# Bordetella pertussis ftsE – Cell division ATP-binding protein FtsE [Q7VSU0]

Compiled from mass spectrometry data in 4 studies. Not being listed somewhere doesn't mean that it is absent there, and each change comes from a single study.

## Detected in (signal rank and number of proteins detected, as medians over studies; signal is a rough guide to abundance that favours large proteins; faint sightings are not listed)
- cultured cells — rank 640 of 1500 (4 studies, 260 to 860)

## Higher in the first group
- Bordetella pertussis Tohama I bacterial cells grown in Stainer-Scholte medium; JN1 rplN 5'-UTR mutant vs wild type: 1.7× (n=3)

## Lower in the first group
- Bordetella pertussis Tohama I cultured in Steiner-Scholte medium; hfq deletion vs wild type, both in iron-depleted medium: 2.2× (n=4)
- Bordetella pertussis Tohama I cells grown in Stainer-Scholte medium; RisR (BP3222) deletion vs wild type, both under virulent non-modulating conditions: 2.5× (n=5)